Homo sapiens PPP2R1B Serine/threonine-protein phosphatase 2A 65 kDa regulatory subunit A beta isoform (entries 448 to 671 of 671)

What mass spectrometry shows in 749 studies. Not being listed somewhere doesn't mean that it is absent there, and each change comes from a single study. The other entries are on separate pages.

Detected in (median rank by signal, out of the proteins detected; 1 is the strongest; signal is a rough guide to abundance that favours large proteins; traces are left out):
• iPSC-derived macrophages | rank 4800 of 9100 (1 study)
• JHOC-5 cells | rank 4100 of 6900 (2 studies, 3300 to 5000)
• synovial fibroblasts | rank 3900 of 6000 (1 study)
• pancreatic stroma | rank 3700 of 5300 (1 study)
• ARPE-19 cells | rank 4600 of 8300 (1 study)
• exocrine pancreas | rank 4200 of 6700 (1 study)
• bronchial epithelial cells (Homo sapiens with Severe acute respiratory syndrome coronavirus 2) | rank 3700 of 5400 (1 study)
• A549 cells (Homo sapiens with Influenza A virus) | rank 4800 of 8800 (2 studies, 4400 to 5200)
• SW1990 cells | rank 4300 of 7000 (1 study)
• A549 cells (Homo sapiens with Simian adenovirus Y25 with Severe acute respiratory syndrome coronavirus 2) | rank 4100 of 6400 (1 study)
• MEG-01 cells | rank 4400 of 7300 (2 studies, 4200 to 4600)
• head and neck squamous cell carcinoma tumor | rank 5000 of 9200 (1 study)
• pancreatic neuroendocrine neoplasm | rank 4300 of 7000 (1 study)
• A549 cells (Homo sapiens with Human adenovirus C serotype 5) | rank 3900 of 5600 (1 study)
• liver spheroids | rank 4000 of 5900 (1 study)
• KM12 cells | rank 4400 of 6700 (1 study)
• 2-cell embryo | rank 4200 of 6100 (1 study)
• dermal fibroblasts | rank 4500 of 7100 (2 studies, 3200 to 5800)
• TIG-3 cells | rank 4400 of 6700 (1 study)
• intestinal organoid monolayers (Homo sapiens with microbial community) | rank 4300 of 6300 (1 study)
• BT-20 cells | rank 4800 of 8100 (1 study)
• esophagus | rank 4200 of 6000 (1 study)
• LPS141 cells | rank 4400 of 6600 (1 study)
• liver endothelial cells | rank 5000 of 8400 (1 study)
• CD34+ hematopoietic stem/progenitor cells | rank 4600 of 7000 (1 study)
• synovial membrane | rank 4600 of 7000 (1 study)
• iPSC-derived astrocytes (Homo sapiens with JC polyomavirus) | rank 4900 of 7600 (1 study)
• articular chondrocytes | rank 4800 of 7200 (1 study)
• liver metastasis | rank 4700 of 7000 (1 study)
• TT cells | rank 5000 of 8100 (1 study)
• prostate cancer organoids | rank 4700 of 7100 (1 study)
• BE(2)-C cells | rank 4900 of 7400 (1 study)
• iPSC-derived dopaminergic neurons | rank 6000 of 8800 (1 study)

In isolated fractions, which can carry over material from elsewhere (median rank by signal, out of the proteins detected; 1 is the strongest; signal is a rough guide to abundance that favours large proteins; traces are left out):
• glomerulus, extracellular matrix-enriched fraction | rank 160 of 1100 (1 study)
• frontal cortex, extracellular matrix | rank 180 of 900 (1 study)
• K562 cells, lysosomal insoluble fraction | rank 460 of 3600 (1 study)
• KE-37 cells, centrosomes | rank 520 of 3000 (1 study)
• brain microvascular endothelial cells, extracellular vesicles | rank 550 of 2900 (1 study)
• SHEP21N cells, membranes | rank 600 of 3200 (1 study)
• K562 cells, NP-40-soluble fraction | rank 830 of 5400 (1 study)
• HEK293F cells, sucrose cushion pellet | rank 550 of 2000 (1 study)
• Jurkat cells, extracellular vesicles | rank 840 of 4600 (1 study)
• fibroblasts, cytosol | rank 1200 of 6100 (1 study)
• fibroblasts, cytosol (Homo sapiens with Murine respirovirus) | rank 1200 of 5900 (1 study)
• K562 cells, lysosomes | rank 1100 of 3700 (1 study)
• BLaER1 cells, chromatin | rank 1400 of 4800 (1 study)

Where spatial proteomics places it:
• cytosol | U2OS cells, Flp-In 293 cells, HEK293 cells, SGBS adipocytes, SGBS preadipocytes, CFBE41o- cells, A549 cells

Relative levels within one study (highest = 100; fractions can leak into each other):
• BT-549 cells 100, HCC1569 cells 87, SK-BR-3 cells 85, HCC1937 cells 74, down to MCF7 cells 53
• SUM149PT cells 100, MDA-MB-157 cells 77, CAL-51 cells 64, T47D cells 55, down to MCF7 cells 38
• induced pluripotent stem cells 100, embryoid bodies 72, foreskin fibroblasts 44
• SKM-1 cells 100, RS4;11 cells 64, U-937 cells 60, MM6 cells 59, down to MV4-11 cells 21
• SK-MEL-1 cells 100, SH-4 cells 79, SK-MEL-3 cells 57, G-361 cells 41, down to RPMI-7951 cells 27
• SU.86.86 cells 100, COR-L24 cells 90, KYSE-270 cells 68, TT cells 20
• Jurkat cells 100, HEK293T cells 56, CAL-33 cells 43, SK-N-AS cells 25
• PLC/PRF/5 cells 100, Huh7 cells 48, HLF cells 35, HLE cells 35, down to SNU-387 cells 13
• Jurkat cells 100, BLM cells 62, K562 cells 61, A431 cells 44, down to NCI-H2030 cells 16
• PANC-1 cells 100, AsPC-1 cells 77, MIA PaCa-2 cells 30, Panc 10.05 cells 24, down to HPAC cells 7
• K562 cells 100, Jurkat cells 37, U2OS cells 24, HEK293 cells 19, down to A549 cells 6
• PLC/PRF/5 cells 100, Huh7 cells 49, PH5CH-LTm cells 36, HLE cells 35, down to SNU-387 cells 13
• reticulocytes 100, red blood cells 54, bone marrow reticulocytes 41
• K562 cells 100, NOMO-1 cells 70, MOLM-16 cells 46

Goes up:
• BT-549 triple-negative breast cancer cells vs non-tumorigenic MCF-10A cells, in human BT-549 breast cancer cells vs human MCF-10A breast epithelial cells: 6.3-fold (n=9)
• TNFa-mix vs untreated, in human Caco-2 cells: 2.1-fold (n=6)
• rosiglitazone vs solvent control, in adipocytes differentiated in culture from stromal vascular fraction cells of human subcutaneous adipose tissue: 1.6-fold (n=7)
• 5 µM FRB44 vs untreated, in patient-derived GNS166 glioma stem cells cultured as adherent neural stem cell cultures: 1.9-fold (n=4)
• 5 µM FRB56 vs untreated, in patient-derived GNS166 glioma stem cells cultured as adherent neural stem cell cultures: 1.9-fold (n=4)
• BRG1 knockout after 8 months vs early time point, in human HCT116 colorectal cancer cells: 1.4-fold (n=2)
• heat shock vs control, in crude chromatin fraction of human HEK293 cells: 3.6-fold (n=3)
• heat shock followed by recovery vs control, in crude chromatin fraction of human HEK293 cells: 2.8-fold (n=3)
• KRAS G12D vs wild-type KRAS expression, in human HEK293 Flp-In T-REx cells with tetracycline-induced KRAS-APEX2 fusion: 1.6-fold (n=3)
• ATP5MG-tFT vs ILE-Deg-tFT expression, in human HEK293 Flp-In T-REx cells: 1.8-fold (n=4)
• MLN4924 (2 µM, 24 h) vs DMSO, in human HEK293T cells: 1.7-fold (n=3)
• MG132 vs DMSO in cysteine-free medium, in human HEK293T cells: 1.6-fold (n=4)
• MLN4924 vs DMSO in cysteine-free medium, in human HEK293T cells: 1.6-fold (n=4)
• day 11 vs day 7 of culture, in human hematopoietic stem cells cultured ex vivo: 2-fold (n=4)
• day 2 vs day 0 of neuronal differentiation, in H9 human embryonic stem cells differentiating into induced neurons by NGN2 induction: 1.6-fold (n=2)
• day 6 vs day 0 of neuronal differentiation, in H9 human embryonic stem cells differentiating into induced neurons by NGN2 induction: 1.4-fold (n=2)
• JC polyomavirus infection (day 14) vs mock infection, in small extracellular vesicles from the supernatant of human iPSC-derived astrocytes: 2.9-fold (n=4)
• day 3 vs day 0 of doxycycline-induced NGN3 differentiation, in human NGN3-inducible iPSC-derived neurons (NGN3m line) differentiated in culture: 1.6-fold (n=3)
• ATP6V1E1 knockdown vs non-targeting control, in lysosomes isolated by Lyso-IP from human K562 CRISPRi cells (total lysosomal extract): 1.5-fold (n=3)
• 3T3-L1A-derived extracellular vesicles (2 µg/ml, 48 h) vs untreated, in human MCF-7 breast cancer cells: 1.6-fold (n=9)
• MDA-MB-231 triple-negative breast cancer cells vs non-tumorigenic MCF-10A cells, in human MDA-MB-231 breast cancer cells vs human MCF-10A breast epithelial cells: 3.9-fold (n=9)
• formalin-fixed paraffin-embedded vs fresh frozen preservation, in WHO grade I meningioma tumour tissue from patients: 1.8-fold (n=8)
• IGF1 supplementation vs none, day 3 of differentiation, in primary human myotubes differentiated in culture from skeletal muscle myoblasts in serum-free medium: 2.1-fold (n=4)
• IGF1 supplementation vs none, day 9 of differentiation, in primary human myotubes differentiated in culture from skeletal muscle myoblasts in serum-free medium: 1.6-fold (n=4)
• IGF1 supplementation vs none, day 10 of differentiation, in primary human myotubes differentiated in culture from skeletal muscle myoblasts in serum-free medium: 1.9-fold (n=4)
• day 10 vs day 1 of differentiation, without IGF1, in primary human myotubes differentiated in culture from skeletal muscle myoblasts in serum-free medium: 12-fold (n=4)
• day 10 vs day 1 of differentiation, with IGF1, in primary human myotubes differentiated in culture from skeletal muscle myoblasts in serum-free medium: 14-fold (n=4)
• radioresistant OE33R vs parental radiosensitive OE33P, in human OE33 oesophageal adenocarcinoma cells: 2-fold (n=4)
• fragile X syndrome vs control, in neurons differentiated from human pluripotent stem cells: 1.9-fold (n=4)
• 12 h after enzymatic dissociation vs undissociated monolayer, in human induced pluripotent stem cell-derived retinal pigment epithelium monolayers: 1.8-fold (n=3)
• 48 h after enzymatic dissociation vs undissociated monolayer, in human induced pluripotent stem cell-derived retinal pigment epithelium monolayers: 1.5-fold (n=3)
• palbociclib alone (enlarged) vs palbociclib plus Torin1 for 6 days, in human RPE1 cells arrested in G1 with palbociclib: 1.6-fold (n=3)
• type B3 thymoma vs type A thymoma, in human thymus tissue: quantified only in thymoma B3 (n=5)
• 32 °C vs 37 °C in non-silencing control cells, in human U-2 OS osteosarcoma cells: 1.6-fold (n=4)
• 32 °C vs 37 °C in CPSF6 knockdown cells, in human U-2 OS osteosarcoma cells: 1.6-fold (n=4)

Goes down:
• 6 Gy irradiation (48 h) vs untreated, in PBRM1 knockout cells, in human 1BR3-hTERT immortalized fibroblasts: 2.2-fold (n=2)
• CR-1-31-B (10 nM, 36 h) vs DMSO, in human A375 melanoma cells: 1.7-fold (n=4)
• CR-1-31-B (10 nM, 36 h) vs DMSO, in BRAF-inhibitor-resistant human A375R melanoma cells selected with PLX4032: 2.5-fold (n=4)
• gefitinib (48 h) vs untreated, both with BCL6 siRNA, in human A431 epidermoid carcinoma cells: 1.3-fold (n=3)
• PR8 wild-type influenza A virus infection vs mock, in human A549 cells: 2.4-fold (n=6)
• PR8 virus with NS1 F103/M106 infection vs mock, in human A549 cells: 2-fold (n=6)
• 3D culture vs 2D adherent culture, control shGFP cells, in human A673 Ewing sarcoma cells: 1.3-fold (n=3)
• bone marrow (immature) reticulocytes vs circulating reticulocytes, in human bone marrow reticulocytes vs human circulating reticulocytes isolated from peripheral blood: 2.5-fold (n=4)
• STBD1 siRNA knockdown vs control siRNA, in human clear cell renal cell carcinoma (ccRCC) cell line cells: 1.5-fold (n=3)
• tazemetostat vs DMSO, wild-type HIV-1 infection, in human CD4+ T cells infected in vitro with wild-type HIV-1: 2-fold (n=6)
• interferon gamma (600 ng/ml, 48 h) vs DMSO vehicle control, in colorectal cancer patient-derived organoid cells expanded in culture: 2-fold (n=3)
• cortical organoids (IDMA medium) vs undifferentiated iPSCs, in 10-week cortical organoids differentiated from human induced pluripotent stem cells vs human induced pluripotent stem cells (UCLiOO017-A-1 line): quantified only in iPSC (n=3)
• 14 days of differentiation (PBS) vs undifferentiated, in human neural stem cells differentiated in culture for 14 days vs human neural stem cells in culture: 2.1-fold (n=3)
• embryoid bodies vs iPSCs, in embryoid bodies differentiated from human hi12 iPSCs vs human hi12 induced pluripotent stem cells: 1.4-fold (n=3)
• embryoid body differentiation vs undifferentiated stem cells, in embryoid bodies differentiated from human HS980 embryonic stem cells vs human HS980 embryonic stem cells: 1.4-fold (n=3)
• gefitinib-resistant HCC827/GR vs parental HCC827, in human HCC827 lung adenocarcinoma cells: 2-fold (n=3)
• 20 µM berberine vs DMSO control, in human HCT116 colon cancer cells: 5.6-fold (n=3, technical repeats)
• 40 µM berberine vs DMSO control, in human HCT116 colon cancer cells: 5.1-fold (n=3, technical repeats)
• auxin-induced UPF1 depletion (24 h) vs DMSO, in human HCT116 cells with auxin-inducible degron-tagged UPF1: 1.5-fold (n=4)
• MRPS27 knockout vs wild type, in human HEK293 cells: 3.2-fold (n=4)
• MRPS31 knockout vs wild type, in human HEK293 cells: 1.8-fold (n=4)
• BI03058451 (1 µM, 24 h) vs DMSO, in human HEK293 cells: 1.6-fold (n=3)
• cycloheximide (100 µg/ml, 24 h) vs DMSO, in human HEK293 cells: 1.6-fold (n=3)
• CC-885 (1 µM, 24 h) vs DMSO, in human HEK293 cells: 1.6-fold (n=3)
• hypoxia (1% O2, 1 week) vs normoxia (21% O2), in human HEK293 wild-type cells: 1.9-fold (n=3)
• chronic heat stress 39 °C for 1 day vs 37 °C, Hsp90α knockout, in human HEK293T cells: 2.3-fold (n=3)
• chronic heat stress 39 °C for 4 days vs 37 °C, Hsp90α knockout, in human HEK293T cells: 1.9-fold (n=3)
• chronic heat stress 39 °C for 1 day vs 37 °C, Hsp90β knockout, in human HEK293T cells: 1.9-fold (n=3)
• chronic heat stress 39 °C for 4 days vs 37 °C, Hsp90β knockout, in human HEK293T cells: 1.8-fold (n=3)
• day 12 of hepatogenic differentiation vs day 0 undifferentiated, in human induced pluripotent stem cells undergoing hepatogenic differentiation: 2.1-fold (n=4)
• day 12 of HC3X differentiation vs day 0 undifferentiated, in human induced pluripotent stem cells undergoing hepatogenic differentiation: 2.5-fold (n=4)
• day 20 of HC3X differentiation vs day 0 undifferentiated, in human induced pluripotent stem cells undergoing hepatogenic differentiation: 2.4-fold (n=4)
• PHD2 and GSTP1 double knockout vs control, in human HT29 colorectal cancer cells: 2.6-fold (n=3)
• Zika virus infection vs mock, in empty-vector control cells, in human Huh7.5 hepatoma cells transduced with lentivirus: 2.2-fold (n=4)
• day 7 vs day 0 of differentiation, in human imBMEP-A immortalized bone marrow erythroid progenitor cells: 20-fold (n=8)
• serum starvation (0.01% FBS, 1 day) vs complete medium, in proliferative early-passage human IMR90 lung fibroblasts: 2-fold (n=3)
• Ngn2-induced neurons (18 days) vs hiPSCs, in human hiPSC-derived Ngn2-induced neurons vs human hiPSCs: 4.8-fold (n=2)
• day 40 neurons vs undifferentiated iPSCs, in human iPSC-derived NGN2-induced glial-free excitatory neurons (igNeurons) differentiated from iPSCs: 1.6-fold (n=3)
• day 7 of neuronal induction vs undifferentiated iPSCs, in human iPSC-derived cells carrying doxycycline-inducible NGN2, cultured feeder-free: 1.7-fold (n=3)
• day 60 vs day 5 of maturation, cTnC D65A mutant, in human iPSC-derived cardiomyocytes: 3.7-fold (n=3)
• iPSC-derived endothelial cells (day 21) vs undifferentiated iPSCs, in human iPSC-derived endothelial cells vs human induced pluripotent stem cells: 2.6-fold (n=3)
• day 17 of differentiation vs day 0, in human induced pluripotent stem cells differentiated into keratinocytes in culture: 2.2-fold (n=5)
• day 7 of neuronal differentiation vs undifferentiated iPSCs, in human KOLF2.1J iPSCs differentiated into neurons in culture: 1.7-fold (n=5)
• day 10 of neuronal differentiation vs undifferentiated iPSCs, in human KOLF2.1J iPSCs differentiated into neurons in culture: 2.3-fold (n=5)
• day 14 of neuronal differentiation vs undifferentiated iPSCs, in human KOLF2.1J iPSCs differentiated into neurons in culture: 3.8-fold (n=5)
• day 21 of neuronal differentiation vs undifferentiated iPSCs, in human KOLF2.1J iPSCs differentiated into neurons in culture: 5-fold (n=5)
• day 28 of neuronal differentiation vs undifferentiated iPSCs, in human KOLF2.1J iPSCs differentiated into neurons in culture: 8.8-fold (n=5)
• day 5 vs day 3 of doxycycline-induced NGN3 differentiation, in human NGN3-inducible iPSC-derived neurons (NGN3m line) differentiated in culture: 1.5-fold (n=3)
• day 13 of differentiation vs day 0 iPSCs, in human Ff-I01 iPSCs differentiated into hepatocyte-like cells in 2D culture: 1.6-fold (n=3)
• day 17 of differentiation vs day 0 iPSCs, in human Ff-I01 iPSCs differentiated into hepatocyte-like cells in 2D culture: 2.6-fold (n=2)
• day 21 of differentiation vs day 0 iPSCs, in human Ff-I01 iPSCs differentiated into hepatocyte-like cells in 2D culture: 1.8-fold (n=3)
• apical-out suspension culture vs Matrigel culture, both in differentiation medium for 6 days, in human jejunal enteroids derived from adult stem cells: 2.3-fold (n=4)
• PMA vs untreated, in SNORD127-inactivated cells, in human K562 cells with SNORD127 gene inactivated: 1.6-fold (n=3)
• PMA vs untreated, in SNORD98-inactivated cells, in human K562 cells with SNORD98 gene inactivated: 2.1-fold (n=4)
• PMA vs untreated, in SNORD91A-inactivated cells, in human K562 cells with SNORD91A gene inactivated: 2.2-fold (n=4)
• heat shock (2 h recovery) vs mock shock, in NP-40-soluble proteins of human K562 cells: 1.3-fold (n=3)
• differentiation day 1 (24 h) vs proliferating myoblasts (day -1), in immortalized human KM155C25 skeletal muscle satellite cells: 2-fold (n=3)
• differentiation day 2 (48 h) vs proliferating myoblasts (day -1), in immortalized human KM155C25 skeletal muscle satellite cells: 2.3-fold (n=3)
• differentiation day 3 (72 h) vs proliferating myoblasts (day -1), in immortalized human KM155C25 skeletal muscle satellite cells: 2.6-fold (n=3)
• differentiation day 4 (96 h) vs proliferating myoblasts (day -1), in immortalized human KM155C25 skeletal muscle satellite cells: 2.8-fold (n=3)
• hepatocellular carcinoma tumor vs adjacent non-tumorous liver, in immune cell-depleted cell pellets (tumor, hepatocyte and stromal cells) from liver tissue of patients with hepatocellular carcinoma: 1.7-fold (n=29)
• MALAT1 knockdown vs negative control, in human LM3 hepatocellular carcinoma cells: 1.8-fold (n=3)
• compound T (48 h) vs DMSO, in human LNCaP cells: 1.8-fold (n=3)
• day 15 of differentiation vs day 0, wild type, in human LUHMES cells differentiated towards neurons in culture: 2.4-fold (n=3)
• STARD7 shRNA knockdown vs control shRNA, in human MCF7 breast cancer cells: 1.9-fold (n=3)
• tamoxifen-resistant (TAMR) vs parental, both serum-starved and unstimulated, in human MCF7 breast cancer cells: 2.9-fold (n=3)
• long-term estrogen-deprived (LTED) cells in their own estrogen-free medium vs parental cells in normal medium, in human MCF7 breast cancer cells: 1.6-fold (n=3)
• tamoxifen-resistant (TAMR) cells with 4-hydroxytamoxifen vs parental cells in normal medium, in human MCF7 breast cancer cells: 1.5-fold (n=3)
• long-term estrogen deprivation vs parental regular medium, in human MCF7 breast cancer cells: 1.9-fold (n=3)
• palbociclib (7 days) vs DMSO, in serum-containing medium, in human MDA-MB-231 breast cancer cells: 2.2-fold (n=2)
• palbociclib (7 days) vs DMSO, serum-free medium for the last 24 h, in human MDA-MB-231 breast cancer cells: 2.2-fold (n=3)
• radioresistant vs parental (radiosensitive), in human MDA-MB-231 triple-negative breast cancer cells: 2.3-fold (n=3)
• E14 (1 µM, 18 h) vs DMSO, in human MM.1S multiple myeloma cells: 1.9-fold (n=4)
• 100 nM crenolanib vs DMSO control, in extracellular vesicles secreted by human MOLM-14 acute myeloid leukemia cells: 1.6-fold (n=3)
• 10 nM crenolanib plus 50 nM HPI-1 vs DMSO control, in extracellular vesicles secreted by human MOLM-14 acute myeloid leukemia cells: 1.7-fold (n=3)
• ALKAL2 with lorlatinib vs ALKAL2 alone, 24 h, in human NB1 neuroblastoma cells: 1.5-fold (n=2)
• IFN-γ (48 h) vs no IFN-γ, both with negative control siRNA, in human NCI-H1944 lung adenocarcinoma cells: 1.6-fold (n=3)
• IFN-γ (48 h) vs no IFN-γ, both with PTP4A1 siRNA, in human NCI-H1944 lung adenocarcinoma cells: 1.3-fold (n=3)
• pancreatic ductal adenocarcinoma vs normal, in formalin-fixed paraffin-embedded pancreas tissue from people: 2.3-fold (n=9)
• day 59 duct-like organoids vs day 13 pancreatic progenitors, in pancreatic cells differentiated in vitro from human embryonic stem cell line HUES8: 1.6-fold (n=3)
• 5 uM brequinar (24 h) vs DMSO, in human PaTu-8988T pancreatic cancer cells: 1.4-fold (n=3)
• compound T (48 h) vs DMSO, in human PC3 cells: 4.4-fold (n=3)
• interleukin-6 plus diclofenac vs interleukin-6 alone (6 h), in primary human hepatocytes in culture: 1.7-fold (n=3)
• doxycycline-induced EWSR1-FLI1 knockdown vs untreated, in human RD-ES Ewing sarcoma cells with doxycycline-inducible EWSR1-FLI1 shRNA: 1.7-fold (n=3)
• erythrocytes vs circulating reticulocytes, in human erythrocytes isolated from peripheral blood vs human circulating reticulocytes isolated from peripheral blood: 1.8-fold (n=4)
• day 3 vs day 0 of neuronal induction, 2D culture, in human ReNcell neural stem cells differentiated into neurons: 3.7-fold (n=2)
• day 8 vs day 0 of neuronal induction, 2D culture, in human ReNcell neural stem cells differentiated into neurons: 3.9-fold (n=2)
• day 18 vs day 0 of neuronal induction, 2D culture, in human ReNcell neural stem cells differentiated into neurons: 4.4-fold (n=2)
• fixed for 20 min (0.3) vs fresh, in single human RKO cells: 1.6-fold (n=17)
• KSFM vs MEM culture medium in RWPE-1 cells, in human RWPE-1 benign prostate epithelial cells: 1.7-fold (n=3)
• rosiglitazone vs DMSO (4 days), in in vitro differentiated human SGBS adipocytes: 1.6-fold (n=4)
• rosiglitazone vs DMSO (8 days), in in vitro differentiated human SGBS adipocytes: 1.9-fold (n=3)
• 10 µM TBBPA vs DMSO (8 days), in in vitro differentiated human SGBS adipocytes: 3.5-fold (n=4)
• retinoic acid in 10% FBS for 6 days vs undifferentiated, in human SH-SY5Y neuroblastoma cells: 2-fold (n=3)
• retinoic acid then retinoic acid plus TPA in 10% FBS for 6 days vs undifferentiated, in human SH-SY5Y neuroblastoma cells: 3.6-fold (n=3)
• retinoic acid then retinoic acid plus TPA in 3% FBS for 6 days vs undifferentiated, in human SH-SY5Y neuroblastoma cells: 2.1-fold (n=3)
• differentiation for 10 days vs undifferentiated, wild type, in human SH-SY5Y neuroblastoma cells: 1.5-fold (n=3)
• CDS2 knockout vs control sgRNA, in human SK-MEL-2 melanoma cells: 1.7-fold (n=4)
• leiomyosarcoma vs undifferentiated pleomorphic sarcoma, in formalin-fixed paraffin-embedded soft tissue sarcoma tumours from patients: 1.7-fold (n=10)
• hypoxia vs normoxia, both at pH 6.4, in human SW1222 colorectal cancer cells: 2.2-fold (n=3)
• acidic pH 6.4 vs pH 7.4, both in hypoxia, in human SW1222 colorectal cancer cells: 1.7-fold (n=3)
• oxaliplatin vs untreated, both with OGT knockdown, in human SW620 colorectal cancer cells: quantified only in siOGT (n=3)
• PMA-differentiated M0 macrophages vs undifferentiated THP-1 monocytes, in PMA-differentiated human THP-1 macrophages vs human THP-1 cells: 1.8-fold (n=3)
• DON vs untreated, in human U937 promonocytic cells: 1.4-fold (n=3)
• osteoblastic vs osteolytic prostate cancer bone metastasis, in decalcified lumbar vertebral cancellous bone from human cadavers: 1.8-fold (n=14)
• etoposide-resistant WERI-ETOR vs parental WERI-RB1, in human WERI-RB1 retinoblastoma cells: 2.7-fold (n=5)

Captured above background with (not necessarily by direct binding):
• FLAG-SPSB1 pull-down vs empty vector pull-down, in anti-FLAG pull-downs from human 293FT cells: 8.8-fold (n=4)
• APEX2-ILK induced vs not induced, in streptavidin pull-downs of BN2-labeled proteins from human cells with doxycycline-inducible APEX2-ILK: 8.4-fold (n=3)
• E273T envelope pull-down vs control pull-down, in anti-FLAG pull-downs from human HaCaT keratinocytes expressing FLAG-tagged dengue virus envelope protein: quantified only in HaCaT E273T (n=3)
• INTS10 pull-down vs GFP control, in tandem affinity purifications from human HEK Flp-In cells: quantified only in INTS10 bait (n=4)
• APEX2-ULK1 vs APEX2 alone, both with non-targeting siRNA, in APEX2 proximity-labelling streptavidin pull-downs from human HEK293 Flp-In T-REx cells: 5-fold (n=3)
• APEX2-ULK1 vs APEX2 alone, both with FIP200 siRNA, in APEX2 proximity-labelling streptavidin pull-downs from human HEK293 Flp-In T-REx cells: 3.5-fold (n=3)
• Drp1 nanotrap D63 pull-down vs GFP-Trap control, in anti-Drp1 nanotrap and GFP-Trap pull-downs from soluble lysates of human HEK293 cells: 2.3-fold (n=3)
• FLAG-USP19 pull-down vs FLAG-MXRA8 pull-down, in anti-FLAG pull-downs from human HEK293T cells: quantified only in USP19 bait (n=4)
• FLAG-BAD pull-down vs empty vector pull-down, in anti-FLAG pull-downs from human HKE3 colon cancer cells: 9.5-fold (n=6)
• FLAG-GFP PPP2R1A pull-down vs FLAG-GFP alone, in FLAG-GFP tandem affinity purifications from human MDA-MB-231 cells: quantified only in MDA PPP2R1A (n=3)
• TurboID-TRIM52 pull-down vs TurboID-EGFP pull-down, both with epoxomicin, in streptavidin pull-downs of biotinylated proteins from human RKO cells expressing TurboID-TRIM52 vs streptavidin pull-downs of biotinylated proteins from human RKO cells expressing TurboID-EGFP: 3.4-fold (n=3)
• APEX2-ULK1 wild type vs APEX2 alone, both tethered to mitochondria, in APEX2 proximity-labelling streptavidin pull-downs from human U2OS Flp-In T-REx cells expressing mitochondria-anchored FRB-FIS1: 4.4-fold (n=3)

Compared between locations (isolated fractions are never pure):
• membrane/organelle fraction vs cytosol, resting cells, in Homo sapiens CD4+ T cells: 2-fold lower (n=3)
• fibroblasts vs iPSCs, in Homo sapiens: 2.1-fold lower (n=3)
• foreskin fibroblasts vs H9 embryonic stem cells, in Homo sapiens: 1.3-fold lower (n=3)
• immortalized HCMEC/D3 cells vs primary HBMVEC, in Homo sapiens: 1.9-fold higher (n=3)
• HCT116 vs HCT15 cells, both with BSA vehicle, in Homo sapiens: 2-fold lower (n=6)
• nuclear fraction vs cytoplasmic fraction, in Homo sapiens HEK293F cells: 2.5-fold lower (n=4)
• hepatic stellate cells vs hepatocytes, in Homo sapiens: 6.7-fold lower (n=3)
• KURAMOCHI vs OVSAHO cells, in Homo sapiens: 2.8-fold lower (n=6)
• KURAMOCHI vs NIHOVCAR3 cells, in Homo sapiens: 3.1-fold lower (n=6)
• nucleus vs cytosol, in human neural stem cells: 1.7-fold lower (n=4)